# Slc15a4, Solute carrier family 15 member 4 in Mus musculus

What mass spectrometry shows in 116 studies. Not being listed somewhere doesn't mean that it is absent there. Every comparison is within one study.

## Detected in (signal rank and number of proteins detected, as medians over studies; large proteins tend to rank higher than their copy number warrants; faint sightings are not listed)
  liver-recruited macrophages  #870 of 4600 (1 study)
  full-grown oocytes  #1300 of 4200 (1 study)
  splenic red pulp macrophages  #1900 of 6400 (1 study)
  kidney medullary cells  #1500 of 4200 (1 study)
  bone marrow-derived dendritic cells (Mus musculus with Murine coronavirus)  #1300 of 2600 (1 study)
  mast cells  #2100 of 6600 (1 study)
  gonadal white adipocytes  #2300 of 7600 (1 study)
  anterior presomitic mesoderm  #2300 of 7800 (1 study)
  bone marrow-derived dendritic cells  #1300 of 2600 (1 study)
  somites  #2400 of 7800 (1 study)
  podocytes  #2400 of 7400 (1 study)
  microglia  #2200 of 6100 (8 studies, middle half 1900 to 2300)
  cultured microglia  #2400 of 7000 (1 study)
  marginal zone B cells  #2000 of 4900 (1 study)
  splenic marginal zone B cells  #2000 of 4900 (1 study)
  spleen  #2700 of 8100 (5 studies, 2000 to 3600)
  C2C12 cells  #2400 of 6100 (2 studies, 1400 to 3400)
  bone marrow-derived macrophages  #2500 of 6300 (6 studies, 1300 to 3400)
  alveolar macrophages  #2000 of 4000 (1 study)
  posterior presomitic mesoderm  #2800 of 7800 (1 study)
  Neuro-2a cells  #2900 of 7200 (2 studies, 2400 to 3400)
  nucleus pulposus  #2200 of 4300 (1 study)
  preosteoclasts  #2500 of 5600 (1 study)
  bone marrow inflammatory monocytes  #2900 of 6700 (1 study)
  cytotoxic T cells  #2900 of 6800 (2 studies, 2600 to 3200)
  mini-oocytes  #2800 of 6000 (1 study)
  late 1-cell embryo  #2600 of 5200 (2 studies, 2300 to 3000)
  peritoneal mast cells  #2500 of 4700 (1 study)
  MII oocytes  #2700 of 5200 (2 studies, 2500 to 2900)
  late 2-cell embryo  #2700 of 5200 (2 studies, 2200 to 3300)
  spleen B cells  #2900 of 5900 (2 studies, 2600 to 3200)
  RAW264.7 cells  #2800 of 5300 (3 studies, 2500 to 2800)
  peritoneal macrophages  #3200 of 6800 (1 study)
  J774A.1 cells  #3000 of 5900 (1 study)
  bone marrow monocytes  #2600 of 4100 (1 study)
  spinal cord macrophages  #3700 of 8400 (1 study)
  lung  #3900 of 9100 (3 studies, 3500 to 5700)
  hepatoma cells  #3800 of 8600 (1 study)
  pancreatic cancer cells  #3400 of 7100 (1 study)
  embryonic fibroblasts  #3400 of 6800 (5 studies, 3300 to 4600)
  immortalized bone marrow-derived macrophages  #3300 of 6300 (1 study)
  epididymal white adipose tissue  #3400 of 6700 (2 studies, 2400 to 4400)
  GT1-7 cells  #2500 of 3700 (1 study)
  IMG microglial cells  #3700 of 7700 (2 studies, 3600 to 3900)
  CD8+ T cells  #3800 of 7700 (1 study)
  B cells  #3600 of 6800 (2 studies, 2600 to 4600)
  MEF cells  #3200 of 5100 (1 study)
  AML cells  #3400 of 5600 (1 study)
  fibroblasts  #4100 of 7900 (1 study)
  kidney  #3900 of 6800 (5 studies, 3000 to 5700)
  kidney glomerulus  #4400 of 8800 (1 study)
  immortalized macrophages  #3300 of 4900 (1 study)
  BV-2 cells  #4300 of 8100 (1 study)
  visceral adipose tissue  #4500 of 8700 (1 study)
  activated B cells  #4200 of 7800 (2 studies, 3400 to 5100)
  subcutaneous white adipose tissue  #4000 of 6900 (2 studies, 3900 to 4000)
  NIH-3T3 cells  #4000 of 6800 (1 study)
  tenocytes  #3900 of 6200 (1 study)
  ovary  #4400 of 7900 (1 study)
  BMA3.1A7 cells  #3700 of 5500 (1 study)
  thymus  #4500 of 7900 (2 studies, 4200 to 4800)
  γδT17 cells  #4000 of 6100 (1 study)
  subcutaneous adipose tissue  #4900 of 8700 (1 study)
  bone marrow  #4600 of 7600 (2 studies, 4200 to 5000)
  brown adipose tissue  #4700 of 7900 (1 study)
  blood myeloid cells  #4200 of 6000 (1 study)
  liver  #5100 of 8600 (5 studies, 1900 to 6200)
  colon  #5300 of 9400 (2 studies, 5200 to 5500)
  liver sinusoidal endothelial cells  #4500 of 6500 (1 study)
  gonadal adipose tissue  #4400 of 6400 (1 study)
  lung fibroblasts  #4700 of 7100 (1 study)
  testis  #4800 of 7200 (1 study)
  brain  #5900 of 11000 (1 study)
  CD4+ T cells  #4900 of 7400 (3 studies, 4000 to 5200)
  hippocampus  #5200 of 7600 (2 studies, 4700 to 5600)
  stomach  #5300 of 7700 (1 study)
  Hepa 1-6 cells  #5300 of 7800 (1 study)

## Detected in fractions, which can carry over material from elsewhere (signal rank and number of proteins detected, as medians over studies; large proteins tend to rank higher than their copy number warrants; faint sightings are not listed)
  RAW264.7 cells, phagosomes  #520 of 2800 (1 study)
  bone marrow, membranes  #1700 of 8500 (1 study)

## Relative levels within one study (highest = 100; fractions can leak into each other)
  late 2-cell embryo 100, late 1-cell embryo 93, 4-cell embryo 79, MII oocytes 78, down to blastocyst 45
  microglia 100, cultured microglia 62, BV-2 cells 16
  fractions of 4T1 cells: motile vesicles 100, blebbisomes 74, 2800 g pellet 63, small extracellular vesicles 62, down to large extracellular vesicles 25

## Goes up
  membrane fraction of bone marrow cells from INR leukemic mice co-cultured with bone marrow endothelial cells; Compound 27 Elovl1 inhibitor (7 days) vs vehicle: 1.8x (n=3)
  interscapular brown adipose tissue of mice; high-fat diet vs normal chow diet: 1.4x (n=4)
  mouse embryonic fibroblasts and early iPSC colonies during reprogramming with Yamanaka factors; CYLD-deficient vs wild-type, day 3 of reprogramming: 2.1x (n=3)
  mouse embryonic fibroblasts and early iPSC colonies during reprogramming with Yamanaka factors; CYLD-deficient vs wild-type, day 4 of reprogramming: 1.7x (n=3)
  Lin-negative leukemia stem cells sorted from spleens of leukemic mice; Slc6a6 (TauT) knockout vs wild type: 1.5x (n=5)
  quiescent primary lung fibroblasts from mice, grown to confluence in culture; 450 mOsm/l medium vs 350 mOsm/l control, both at 37 °C: 2.2x (n=2)
  mouse embryonic fibroblast (MEF) cells; osmotic stress (sucrose 450 mosm/L, 24 h) vs control medium, both mock transfected: 2x (n=5)
  mouse embryonic fibroblast (MEF) cells; osmotic stress (sucrose 450 mosm/L, 24 h) vs control medium, both Bpgm knockdown: 1.8x (n=5)
  acutely isolated (CD11b MACS) microglia from mice; Cln3Δex7/8 homozygous vs control, at 3 months of age: 2.1x (n=5)
  acutely isolated (CD11b MACS) microglia from mice; Cln3Δex7/8 homozygous vs control, at 12 months of age: 1.8x (n=4)
  pancreas of mice; cerulein-induced acute pancreatitis vs sham: 1.7x (n=6)
  primary myoblasts isolated from mouse gastrocnemius muscle and expanded in culture; ERK inhibitor (24 h) vs DMSO: 2.2x (n=3)
  spleen of C57BL/6J mice; 4 weeks vs 1 week of age: 1.6x (n=10)

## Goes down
  primary B cells from mouse lymph nodes, activated in culture; LPS + IL-4 stimulation vs naive: 2.8x (n=3)
  primary B cells from mouse lymph nodes; activated vs naive: 4.5x (n=3)
  CD19+ B cells sorted from lymph nodes of adult C57BL/6 mice; LPS and IL-4 (24 h) vs naive: 1.8x (n=3)
  B cells purified from lymph nodes of adult C57BL/6 mice; anti-CD40 + IL-4 (40 h) vs naive: 2.6x (n=3)
  B cells purified from lymph nodes of adult C57BL/6 mice; anti-IgM (40 h) vs naive: 1.8x (n=3)
  B cells purified from lymph nodes of adult C57BL/6 mice; anti-IgM + anti-CD40 (40 h) vs naive: 2.1x (n=3)
  B cells purified from lymph nodes of adult C57BL/6 mice; anti-IgM + anti-CD40 + IL-4 (40 h) vs naive: 3.3x (n=3)
  B cells purified from lymph nodes of adult C57BL/6 mice; anti-IgM + IL-4 (40 h) vs naive: 3.4x (n=3)
  cultured Kras-driven mouse cancer cells (PMXS vector control line); 24 h starvation vs untreated: 1.4x (n=3)
  Hoxb8-immortalized myeloid progenitors from C57BL/6 mice differentiated into macrophages in culture; CCDC134 knockout vs control sgRen: 1.6x (n=4)
  immortalized adult-derived mouse microglial (IMG) cells; LPS (24 h) vs untreated, in Kdm5b knockout cells: 1.6x (n=3)
  allograft tumors of mouse melanoma cells grown in C57BL/6 mice; Ndufs4 knockout vs non-targeting control: 1.5x (n=4)
  oocyte-like cells (mini-oocytes) induced in culture from mouse embryonic stem cells vs fully grown oocytes collected from ovaries of mice; 4F mini-oocytes (day 21) vs in vivo fully grown oocytes: 3.8x (n=3)
  oocyte-like cells (mini-oocytes) induced in culture from mouse embryonic stem cells vs fully grown oocytes collected from ovaries of mice; 8F mini-oocytes (day 21) vs in vivo fully grown oocytes: 3.3x (n=3)
  phagosomes isolated from RAW264.7 mouse macrophages; IFN-γ activation vs resting: 1.8x (n=3)

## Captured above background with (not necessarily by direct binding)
  anti-HA pull-downs from immortalized mouse embryonic fibroblasts; LysoTag lysosome IP vs mock IP, wild-type VPS35: 30x (n=6)
  anti-HA pull-downs from immortalized mouse embryonic fibroblasts; LysoTag lysosome IP vs mock IP, VPS35 D620N: 35x (n=6)
  anti-HA pull-downs from homozygous VPS35 D620N knock-in mouse embryonic fibroblasts; LysoTag lysosome IP vs mock IP: 21x (n=6)
  lysosomal immunoprecipitates from doxycycline-inducible Cas9 mouse embryonic fibroblasts expressing TMEM192 tags; TMEM192-3xHA Lyso-IP vs TMEM192-2xFlag control IP: 4.8x (n=4)
  acyl-biotin exchange pull-downs from immortalized mouse bone marrow-derived macrophages; hydroxylamine-treated vs no-hydroxylamine control, untreated cells: quantified only in untreated HA+ (n=3)
  acyl-biotin exchange pull-downs from immortalized mouse bone marrow-derived macrophages; hydroxylamine-treated vs no-hydroxylamine control, LPS-stimulated cells: quantified only in LPS HA+ (n=3)
  lysosome immunoprecipitates from liver of adult mice; LysoTag (L+) lysosome IP vs control (L-) IP: 76x (n=3)
  anti-HA lysosome immunoprecipitates from mouse Neuro-2a neuroblastoma cells; TMEM192-3xHA anti-HA LysoIP vs untagged background, cells without human APOE: 110x (n=3)
  anti-HA lysosome immunoprecipitates from mouse Neuro-2a neuroblastoma cells; TMEM192-3xHA anti-HA LysoIP vs untagged background, cells expressing human APOE3: 18x (n=3)
  anti-HA lysosome immunoprecipitates from mouse Neuro-2a neuroblastoma cells; TMEM192-3xHA anti-HA LysoIP vs untagged background, cells expressing human APOE4: 31x (n=3)

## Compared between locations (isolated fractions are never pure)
  extracellular vesicles from mouse 4T1 breast cancer cells; MoVes vs small EVs: 1.7x higher (n=3)
  extracellular vesicles from mouse 4T1 breast cancer cells; MoVes vs large EVs: 3.2x higher (n=3)
  Mus musculus bone marrow monocytes; CD11b-high vs CD11b-low precursors, both from control mice: 1.6x higher (n=4)
  Mus musculus; pDC vs cDC2: 1.7x higher (n=4)

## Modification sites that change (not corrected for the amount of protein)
  S281 phosphorylation (Q91W98): mouse 3T3-L1 adipocytes differentiated in culture; chronic insulin vs untreated, both insulin-stimulated: 1.8x lower (n=4)
  S281 phosphorylation (Q91W98): ULK1/ULK2 double knockout mouse embryonic fibroblasts; human ULK1 re-expression vs vector control, both starved in HBSS: 8x higher (n=5)
  S281 phosphorylation (UID54005): mouse IB10 embryonic stem cells; 0.1 Gy X-rays vs unirradiated, 0.5 h after irradiation: 1.9x lower (n=6)
  S281 phosphorylation (Q91W98): quiescent primary lung fibroblasts from mice, grown to confluence in culture; 450 mOsm/l medium vs 350 mOsm/l control, both at 37 °C: 1.5x higher (n=2)
  S291 phosphorylation (Q91W98): mouse 3T3-L1 adipocytes differentiated in culture; dexamethasone vs untreated, both insulin-stimulated: 2.6x higher (n=4)
  S291 phosphorylation (Q91W98): mouse 3T3-L1 adipocytes differentiated in culture; antimycin A vs untreated, both unstimulated: 3.2x higher (n=4)
  S292 phosphorylation (Q91W98): mouse 3T3-L1 adipocytes differentiated in culture; dexamethasone vs untreated, both insulin-stimulated: 2x higher (n=4)
  S292 phosphorylation (Q91W98): mouse 3T3-L1 adipocytes differentiated in culture; antimycin A vs untreated, both insulin-stimulated: 5x higher (n=4)
  S292 phosphorylation (Q91W98): mouse 3T3-L1 adipocytes differentiated in culture; antimycin A vs untreated, both unstimulated: 3.6x higher (n=4)
  S299 phosphorylation (Q91W98): mouse 3T3-L1 adipocytes differentiated in culture; chronic insulin vs untreated, both insulin-stimulated: 2.8x lower (n=4)
  S299 phosphorylation (Q91W98): mouse Ba/F3 pro-B cells expressing JAK2; ruxolitinib and EPO vs EPO alone, wild-type JAK2: quantified only in WT RUX+EPO (n=4)
  S299 phosphorylation (Q91W98): quiescent primary lung fibroblasts from mice, grown to confluence in culture; 450 mOsm/l medium vs 350 mOsm/l control, both at 37 °C: 4x higher (n=2)
  S299 phosphorylation (Q91W98): mouse NMuMG mammary epithelial cells stably expressing the indicated construct; full-length Fgfr2 overexpression vs GFP: 2x higher (n=4)